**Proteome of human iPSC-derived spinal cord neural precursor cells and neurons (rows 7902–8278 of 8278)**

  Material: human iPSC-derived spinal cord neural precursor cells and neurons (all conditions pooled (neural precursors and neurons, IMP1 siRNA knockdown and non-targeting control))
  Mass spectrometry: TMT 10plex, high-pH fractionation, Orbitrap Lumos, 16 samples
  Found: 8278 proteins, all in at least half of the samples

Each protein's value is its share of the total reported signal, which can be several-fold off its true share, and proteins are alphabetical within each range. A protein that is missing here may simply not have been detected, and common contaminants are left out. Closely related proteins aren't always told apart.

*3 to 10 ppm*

| Symbol | Protein |
| --- | --- |
| ABCC9 | ATP-binding cassette sub-family C member 9 |
| ACD | Adrenocortical dysplasia protein homolog |
| ACHE | Acetylcholinesterase |
| ACP3 | Prostatic acid phosphatase |
| ADAMTS12 | A disintegrin and metalloproteinase with thrombospondin motifs 12 |
| ADAMTS15 | A disintegrin and metalloproteinase with thrombospondin motifs 15 |
| AGGF1 | Angiogenic factor with G patch and FHA domains 1 |
| ANAPC13 | Anaphase-promoting complex subunit 13 |
| ANGEL1 | Protein angel homolog 1 |
| ANKRD16 | Ankyrin repeat domain-containing protein 16 |
| ANKRD40 | Ankyrin repeat domain-containing protein 40 |
| APOBEC3C | DNA dC->dU-editing enzyme APOBEC-3C |
| ARHGEF28 | Rho guanine nucleotide exchange factor 28 |
| ARMH4 | Armadillo-like helical domain-containing protein 4 |
| ASXL3 | Putative Polycomb group protein ASXL3 |
| ATR | Serine/threonine-protein kinase ATR |
| ATRIP | ATR-interacting protein |
| B4GALT4 | Beta-1,4-galactosyltransferase 4 |
| BEND7 | BEN domain-containing protein 7 |
| BOLA1 | BolA-like protein 1 |
| BTBD3 | BTB/POZ domain-containing protein 3 |
| CADPS2 | Calcium-dependent secretion activator 2 |
| CAVIN1 | Caveolae-associated protein 1 |
| CCDC171 | Coiled-coil domain-containing protein 171 |
| CCDC28A | Coiled-coil domain-containing protein 28A |
| CCDC85A | Coiled-coil domain-containing protein 85A |
| CCNL2 | Cyclin-L2 |
| CCSAP | Centriole, cilia and spindle-associated protein |
| CDC42EP3 | Cdc42 effector protein 3 |
| CDCA3 | Cell division cycle-associated protein 3 |
| CDKN2D | Cyclin-dependent kinase 4 inhibitor D |
| CDYL2 | Chromodomain Y-like protein 2 |
| CENPN | Centromere protein N |
| CENPQ | Centromere protein Q |
| CEP85 | Centrosomal protein of 85 kDa |
| CFAP418 | Cilia- and flagella-associated protein 418 |
| CHCHD7 | Coiled-coil-helix-coiled-coil-helix domain-containing protein 7 |
| CHRDL1 | Chordin-like protein 1 |
| CKM | Creatine kinase M-type |
| CLMP | CXADR-like membrane protein |
| CLN8 | Protein CLN8 |
| CMTM7 | CKLF-like MARVEL transmembrane domain-containing protein 7 |
| CNTN3 | Contactin-3 |
| COL4A1 | Collagen alpha-1(IV) chain |
| COQ4 | Ubiquinone biosynthesis protein COQ4 homolog, mitochondrial |
| CSF1 | Macrophage colony-stimulating factor 1 |
| CTAGE1 | cTAGE family member 2 |
| CTDNEP1 | CTD nuclear envelope phosphatase 1 |
| CYP27A1 | Sterol 26-hydroxylase, mitochondrial |
| DAGLA | Diacylglycerol lipase-alpha |
| DAW1 | Dynein assembly factor with WD repeat domains 1 |
| DCAF16 | DDB1- and CUL4-associated factor 16 |
| DEF8 | Differentially expressed in FDCP 8 homolog |
| DET1 | DET1 homolog |
| DOCK10 | Dedicator of cytokinesis protein 10 |
| DPP8 | Dipeptidyl peptidase 8 |
| DUSP16 | Dual specificity protein phosphatase 16 |
| ECT2 | Protein ECT2 |
| EFHC1 | EF-hand domain-containing protein 1 |
| EME1 | Structure-specific endonuclease subunit EME1 |
| EPM2A | Laforin |
| EXT1 | Exostosin-1 |
| FAM13C | Protein FAM13C |
| FAM161A | Protein FAM161A |
| FAM222B | Protein FAM222B |
| FBLN5 | Fibulin-5 |
| FBN2 | Fibrillin-2 |
| FBXO17 | F-box only protein 17 |
| FBXO4 | F-box only protein 4 |
| FDX2 | Ferredoxin-2, mitochondrial |
| FITM2 | Acyl-coenzyme A diphosphatase FITM2 |
| FJX1 | Four-jointed box protein 1 |
| FOXJ2 | Forkhead box protein J2 |
| GABRG2 | Gamma-aminobutyric acid receptor subunit gamma-2 |
| GATA3 | Trans-acting T-cell-specific transcription factor GATA-3 |
| GDA | Guanine deaminase |
| GINS2 | DNA replication complex GINS protein PSF2 |
| GNPTAB | N-acetylglucosamine-1-phosphotransferase subunits alpha/beta |
| GON4L | GON-4-like protein |
| GPSM2 | G-protein-signaling modulator 2 |
| HIVEP1 | Zinc finger protein 40 |
| HKDC1 | Hexokinase HKDC1 |
| HMOX1 | Heme oxygenase 1 |
| HS3ST3A1 | Heparan sulfate glucosamine 3-O-sulfotransferase 3A1 |
| HSPA6 | Heat shock 70 kDa protein 6 |
| IBTK | Inhibitor of Bruton tyrosine kinase |
| ICA1 | Islet cell autoantigen 1 |
| IFT70B | Intraflagellar transport protein 70B |
| IL1RAPL1 | Interleukin-1 receptor accessory protein-like 1 |
| INHBB | Inhibin beta B chain |
| INO80E | INO80 complex subunit E |
| INSM1 | Insulinoma-associated protein 1 |
| KCNIP2 | A-type potassium channel modulatory protein KCNIP2 |
| KCTD16 | BTB/POZ domain-containing protein KCTD16 |
| KCTD18 | BTB/POZ domain-containing protein KCTD18 |
| KCTD3 | BTB/POZ domain-containing protein KCTD3 |
| KIAA1549L | UPF0606 protein KIAA1549L |
| KIF17 | Kinesin-like protein KIF17 |
| KLHL14 | Kelch-like protein 14 |
| KLHL3 | Kelch-like protein 3 |
| KLHL5 | Kelch-like protein 5 |
| KMT2E | Inactive histone-lysine N-methyltransferase 2E |
| KNDC1 | Kinase non-catalytic C-lobe domain-containing protein 1 |
| KPTN | KICSTOR complex protein kaptin |
| LAGE3 | EKC/KEOPS complex subunit LAGE3 |
| LENG1 | Leukocyte receptor cluster member 1 |
| LHX1 | LIM/homeobox protein Lhx1 |
| LRFN4 | Leucine-rich repeat and fibronectin type-III domain-containing protein 4 |
| LRRC45 | Leucine-rich repeat-containing protein 45 |
| LSM11 | U7 snRNA-associated Sm-like protein LSm11 |
| MALSU1 | Mitochondrial assembly of ribosomal large subunit protein 1 |
| MAN1A1 | Mannosyl-oligosaccharide 1,2-alpha-mannosidase IA |
| MANEA | Glycoprotein endo-alpha-1,2-mannosidase |
| MAP2K5 | Dual specificity mitogen-activated protein kinase kinase 5 |
| MAP3K13 | Mitogen-activated protein kinase kinase kinase 13 |
| MAPK8IP2 | C-Jun-amino-terminal kinase-interacting protein 2 |
| MAST2 | Microtubule-associated serine/threonine-protein kinase 2 |
| MBNL2 | Muscleblind-like protein 2 |
| MBTPS2 | Membrane-bound transcription factor site-2 protease |
| METRN | Meteorin |
| MFSD3 | Major facilitator superfamily domain-containing protein 3 |
| MFSD4B | Sodium-dependent glucose transporter 1 |
| MGARP | Protein MGARP |
| MINDY4 | Probable ubiquitin carboxyl-terminal hydrolase MINDY-4 |
| MMADHC | Cobalamin trafficking protein CblD |
| MMP24OS | Protein MMP24OS |
| MMRN1 | Multimerin-1 |
| MOCS1 | Molybdenum cofactor biosynthesis protein 1 |
| MRM2 | rRNA methyltransferase 2, mitochondrial |
| MTHFS | 5-formyltetrahydrofolate cyclo-ligase |
| MTRFR | Mitochondrial translation release factor in rescue |
| MYLK | Myosin light chain kinase, smooth muscle |
| MYNN | Myoneurin |
| MYO9A | Unconventional myosin-IXa |
| NAA20 | N-alpha-acetyltransferase 20 |
| NACC2 | Nucleus accumbens-associated protein 2 |
| NCAPH2 | Condensin-2 complex subunit H2 |
| NKAIN1 | Sodium/potassium-transporting ATPase subunit beta-1-interacting protein 1 |
| NLGN4Y | Neuroligin-4, Y-linked |
| NOCT | Nocturnin |
| NOMO2 | BOS complex subunit NOMO2 |
| NPHP4 | Nephrocystin-4 |
| NPRL3 | GATOR1 complex protein NPRL3 |
| NTS | Neurotensin/neuromedin N |
| NUAK1 | NUAK family SNF1-like kinase 1 |
| NUDT14 | Uridine diphosphate glucose pyrophosphatase NUDT14 |
| NUDT6 | Nucleoside diphosphate-linked moiety X motif 6 |
| ODC1 | Ornithine decarboxylase |
| OGG1 | N-glycosylase/DNA lyase |
| OTUD7B | OTU domain-containing protein 7B |
| PCMTD2 | Protein-L-isoaspartate O-methyltransferase domain-containing protein 2 |
| PDE1C | Dual specificity calcium/calmodulin-dependent 3',5'-cyclic nucleotide phosphodiesterase 1C |
| PDE3A | cGMP-inhibited 3',5'-cyclic phosphodiesterase 3A |
| PGAP3 | GPI-specific phospholipase A2-like PGAP3 |
| PHKG2 | Phosphorylase b kinase gamma catalytic chain, liver/testis isoform |
| PIGQ | Phosphatidylinositol N-acetylglucosaminyltransferase subunit Q |
| PIK3AP1 | Phosphoinositide 3-kinase adapter protein 1 |
| PIK3IP1 | Phosphoinositide-3-kinase-interacting protein 1 |
| PKP2 | Plakophilin-2 |
| PLA2G4C | Cytosolic phospholipase A2 gamma |
| PLEKHA3 | Pleckstrin homology domain-containing family A member 3 |
| PLEKHH3 | Pleckstrin homology domain-containing family H member 3 |
| PLP2 | Proteolipid protein 2 |
| PLSCR1 | Phospholipid scramblase 1 |
| PMS1 | PMS1 protein homolog 1 |
| PPP1R37 | Protein phosphatase 1 regulatory subunit 37 |
| PRKAG2 | 5'-AMP-activated protein kinase subunit gamma-2 |
| PRKCE | Protein kinase C epsilon type |
| PRKD1 | Serine/threonine-protein kinase D1 |
| PRRG3 | Transmembrane gamma-carboxyglutamic acid protein 3 |
| PTAR1 | Protein prenyltransferase alpha subunit repeat-containing protein 1 |
| R3HCC1L | Coiled-coil domain-containing protein R3HCC1L |
| RAB27A | Ras-related protein Rab-27A |
| RAB43 | Ras-related protein Rab-43 |
| RANGRF | Ran guanine nucleotide release factor |
| RAP1B | Ras-related protein Rap-1b |
| RAPGEF4 | Rap guanine nucleotide exchange factor 4 |
| RASGRF2 | Ras-specific guanine nucleotide-releasing factor 2 |
| RBFOX1 | RNA binding protein fox-1 homolog 1 |
| RCBTB2 | RCC1 and BTB domain-containing protein 2 |
| REEP4 | Receptor expression-enhancing protein 4 |
| RFLNA | Refilin-A |
| RFXANK | DNA-binding protein RFXANK |
| RHBDF1 | Inactive rhomboid protein 1 |
| RIMBP2 | RIMS-binding protein 2 |
| RIMS4 | Regulating synaptic membrane exocytosis protein 4 |
| RIN2 | Ras and Rab interactor 2 |
| RNF138 | E3 ubiquitin-protein ligase RNF138 |
| ROPN1L | Ropporin-1-like protein |
| RTN2 | Reticulon-2 |
| S100A16 | Protein S100-A16 |
| SAYSD1 | SAYSvFN domain-containing protein 1 |
| SEMA3C | Semaphorin-3C |
| SEMA4F | Semaphorin-4F |
| SESN3 | Sestrin-3 |
| SETD9 | SET domain-containing protein 9 |
| SFMBT1 | Scm-like with four MBT domains protein 1 |
| SGCB | Beta-sarcoglycan |
| SHB | SH2 domain-containing adapter protein B |
| SHISA7 | Protein shisa-7 |
| SLC16A7 | Monocarboxylate transporter 2 |
| SLC2A12 | Solute carrier family 2, facilitated glucose transporter member 12 |
| SLC48A1 | Heme transporter HRG1 |
| SLC49A4 | Solute carrier family 49 member 4 |
| SLC9B2 | Sodium/hydrogen exchanger 9B2 |
| SLFN5 | Schlafen family member 5 |
| SLITRK2 | SLIT and NTRK-like protein 2 |
| SMIM26 | Small integral membrane protein 26 |
| SMPD2 | Sphingomyelin phosphodiesterase 2 |
| SMYD4 | Protein-lysine N-methyltransferase SMYD4 |
| SNX24 | Sorting nexin-24 |
| SOX14 | Transcription factor SOX-14 |
| SPRYD3 | SPRY domain-containing protein 3 |
| SSH1 | Protein phosphatase Slingshot homolog 1 |
| SSX2IP | Afadin- and alpha-actinin-binding protein |
| ST6GALNAC3 | Alpha-N-acetylgalactosaminide alpha-2,6-sialyltransferase 3 |
| ST8SIA1 | Alpha-N-acetylneuraminide alpha-2,8-sialyltransferase |
| STARD9 | StAR-related lipid transfer protein 9 |
| STK11 | Serine/threonine-protein kinase STK11 |
| STRADA | STE20-related kinase adapter protein alpha |
| SUGCT | Succinyl-CoA:glutarate CoA-transferase |
| SYNE3 | Nesprin-3 |
| SYT13 | Synaptotagmin-13 |
| SYT6 | Synaptotagmin-6 |
| TAC1 | Protachykinin-1 |
| TACC3 | Transforming acidic coiled-coil-containing protein 3 |
| TANGO2 | Transport and Golgi organization protein 2 homolog |
| TBC1D9 | TBC1 domain family member 9 |
| TCP11L2 | T-complex protein 11-like protein 2 |
| TEPSIN | AP-4 complex accessory subunit Tepsin |
| TIMELESS | Protein timeless homolog |
| TIMM17A | Mitochondrial import inner membrane translocase subunit Tim17-A |
| TMEM126B | Complex I assembly factor TMEM126B, mitochondrial |
| TMEM134 | Transmembrane protein 134 |
| TMEM185A | Transmembrane protein 185A |
| TMEM234 | Transmembrane protein 234 |
| TMEM59L | Transmembrane protein 59-like |
| TPGS1 | Tubulin polyglutamylase complex subunit 1 |
| TRIM5 | Tripartite motif-containing protein 5 |
| TRIT1 | tRNA dimethylallyltransferase |
| TRMT10A | tRNA methyltransferase 10 homolog A |
| TSPAN15 | Tetraspanin-15 |
| TSPAN9 | Tetraspanin-9 |
| TUSC2 | Tumor suppressor candidate 2 |
| TXNRD3 | Thioredoxin reductase 3 |
| TYW5 | tRNA wybutosine-synthesizing protein 5 |
| UBASH3B | Ubiquitin-associated and SH3 domain-containing protein B |
| UBIAD1 | UbiA prenyltransferase domain-containing protein 1 |
| UGCG | Ceramide glucosyltransferase |
| UNC5C | Netrin receptor UNC5C |
| UNC5D | Netrin receptor UNC5D |
| USP27X | Ubiquitin carboxyl-terminal hydrolase 27 |
| USP35 | Ubiquitin carboxyl-terminal hydrolase 35 |
| VAMP5 | Vesicle-associated membrane protein 5 |
| WDR45 | WD repeat domain phosphoinositide-interacting protein 4 |
| WRAP73 | WD repeat-containing protein WRAP73 |
| WSCD1 | Sialate:O-sulfotransferase 1 |
| WWTR1 | WW domain-containing transcription regulator protein 1 |
| YBX2 | Y-box-binding protein 2 |
| ZBTB2 | Zinc finger and BTB domain-containing protein 2 |
| ZCCHC7 | Zinc finger CCHC domain-containing protein 7 |
| ZDHHC20 | Palmitoyltransferase ZDHHC20 |
| ZDHHC4 | Palmitoyltransferase ZDHHC4 |
| ZFAND2B | AN1-type zinc finger protein 2B |
| ZFP3 | Zinc finger protein 3 homolog |
| ZNF32 | Zinc finger protein 32 |
| ZNF444 | Zinc finger protein 444 |
| ZNF704 | Zinc finger protein 704 |
| ZNF791 | Zinc finger protein 791 |
| ZNHIT3 | Zinc finger HIT domain-containing protein 3 |

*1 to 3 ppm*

| Gene | Protein name |
| --- | --- |
| AATK | Serine/threonine-protein kinase LMTK1 |
| ADAMTS2 | A disintegrin and metalloproteinase with thrombospondin motifs 2 |
| ARHGAP19 | Rho GTPase-activating protein 19 |
| ASPHD1 | Aspartate beta-hydroxylase domain-containing protein 1 |
| ATG14 | Beclin 1-associated autophagy-related key regulator |
| BCL2 | Apoptosis regulator Bcl-2 |
| CCDC120 | Coiled-coil domain-containing protein 120 |
| CENPT | Centromere protein T |
| CLK2 | Dual specificity protein kinase CLK2 |
| COL1A1 | Collagen alpha-1(I) chain |
| CPNE9 | Copine-9 |
| DENND1B | DENN domain-containing protein 1B |
| DHX32 | Putative pre-mRNA-splicing factor ATP-dependent RNA helicase DHX32 |
| DNAJC24 | DnaJ homolog subfamily C member 24 |
| DTNB | Dystrobrevin beta |
| ENTPD4 | Ectonucleoside triphosphate diphosphohydrolase 4 |
| ERCC6L | DNA excision repair protein ERCC-6-like |
| EVA1B | Protein eva-1 homolog B |
| FBXL12 | F-box/LRR-repeat protein 12 |
| FHOD3 | FH1/FH2 domain-containing protein 3 |
| FRMD8 | FERM domain-containing protein 8 |
| FZR1 | Fizzy-related protein homolog |
| GCHFR | GTP cyclohydrolase 1 feedback regulatory protein |
| GNB3 | Guanine nucleotide-binding protein G(I)/G(S)/G(T) subunit beta-3 |
| GPANK1 | G patch domain and ankyrin repeat-containing protein 1 |
| GPN3 | GPN-loop GTPase 3 |
| GRIN2B | Glutamate receptor ionotropic, NMDA 2B |
| GTDC1 | tRNA-queuosine alpha-mannosyltransferase |
| HELZ2 | 3'-5' exoribonuclease HELZ2 |
| HHIP | Hedgehog-interacting protein |
| HRC | Sarcoplasmic reticulum histidine-rich calcium-binding protein |
| IQCJ-SCHIP1 | IQCJ-SCHIP1 readthrough transcript protein |
| KDM4C | Lysine-specific demethylase 4C |
| KDM4D | Lysine-specific demethylase 4D |
| KIF14 | Kinesin-like protein KIF14 |
| KLHL13 | Kelch-like protein 13 |
| KSR2 | Kinase suppressor of Ras 2 |
| LDB2 | LIM domain-binding protein 2 |
| LOXL1 | Lysyl oxidase homolog 1 |
| LRP12 | Low-density lipoprotein receptor-related protein 12 |
| LRRC1 | Leucine-rich repeat-containing protein 1 |
| MAML3 | Mastermind-like protein 3 |
| MANSC1 | MANSC domain-containing protein 1 |
| MAP3K10 | Mitogen-activated protein kinase kinase kinase 10 |
| MAP3K12 | Mitogen-activated protein kinase kinase kinase 12 |
| MAST3 | Microtubule-associated serine/threonine-protein kinase 3 |
| MFSD6 | Major facilitator superfamily domain-containing protein 6 |
| MKRN3 | E3 ubiquitin-protein ligase makorin-3 |
| MPHOSPH9 | M-phase phosphoprotein 9 |
| MPP7 | MAGUK p55 subfamily member 7 |
| MPV17L2 | Mpv17-like protein 2 |
| MYO19 | Unconventional myosin-XIX |
| NAA80 | N-alpha-acetyltransferase 80 |
| NICN1 | Nicolin-1 |
| NXT2 | NTF2-related export protein 2 |
| ORMDL1 | ORM1-like protein 1 |
| PAAT | ATPase PAAT |
| PAGR1 | PAXIP1-associated glutamate-rich protein 1 |
| PANK3 | Pantothenate kinase 3 |
| PAQR7 | Membrane progestin receptor alpha |
| PCDH11X | Protocadherin-11 X-linked |
| PIANP | PILR alpha-associated neural protein |
| PIK3R3 | Phosphatidylinositol 3-kinase regulatory subunit gamma |
| PIMREG | Protein PIMREG |
| PLA2G12A | Group XIIA secretory phospholipase A2 |
| PLEKHB1 | Pleckstrin homology domain-containing family B member 1 |
| POU6F2 | POU domain, class 6, transcription factor 2 |
| R3HDM2 | R3H domain-containing protein 2 |
| RALGDS | Ral guanine nucleotide dissociation stimulator |
| RAPGEF6 | Rap guanine nucleotide exchange factor 6 |
| RARA | Retinoic acid receptor alpha |
| RAVER2 | Ribonucleoprotein PTB-binding 2 |
| RBM18 | Probable RNA-binding protein 18 |
| RGPD8 | RANBP2-like and GRIP domain-containing protein 8 |
| RNF150 | RING finger protein 150 |
| RNF168 | E3 ubiquitin-protein ligase RNF168 |
| SGSM1 | Small G protein signaling modulator 1 |
| SIMC1 | SUMO-interacting motif-containing protein 1 |
| SLC18A1 | Chromaffin granule amine transporter |
| SLC1A1 | Excitatory amino acid transporter 3 |
| SLC30A6 | Zinc transporter 6 |
| SPATA18 | Mitochondria-eating protein |
| SPDL1 | Protein Spindly |
| SPRED1 | Sprouty-related, EVH1 domain-containing protein 1 |
| SPTY2D1 | Protein SPT2 homolog |
| SST | Somatostatin |
| STRA6 | Receptor for retinol uptake STRA6 |
| TBC1D30 | TBC1 domain family member 30 |
| TDRD7 | Tudor domain-containing protein 7 |
| TLK1 | Serine/threonine-protein kinase tousled-like 1 |
| TMEM178B | Transmembrane protein 178B |
| TRIM22 | E3 ubiquitin-protein ligase TRIM22 |
| TSR3 | 18S rRNA aminocarboxypropyltransferase |
| TUBB1 | Tubulin beta-1 chain |
| UBL3 | Ubiquitin-like protein 3 |
| UBXN10 | UBX domain-containing protein 10 |
| ZBTB1 | Zinc finger and BTB domain-containing protein 1 |
| ZBTB39 | Zinc finger and BTB domain-containing protein 39 |
| ZNF275 | Zinc finger protein 275 |
| ZNF277 | Zinc finger protein 277 |
| ZNF385A | Zinc finger protein 385A |
| ZNF697 | Zinc finger protein 697 |

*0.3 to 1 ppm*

| Symbol | Protein name |
| --- | --- |
| AP1M2 | AP-1 complex subunit mu-2 |
| KCNB1 | Potassium voltage-gated channel subfamily B member 1 |
| NEUROD4 | Neurogenic differentiation factor 4 |
| POTEF | POTE ankyrin domain family member F |
| RSAD1 | Radical S-adenosyl methionine domain-containing protein 1, mitochondrial |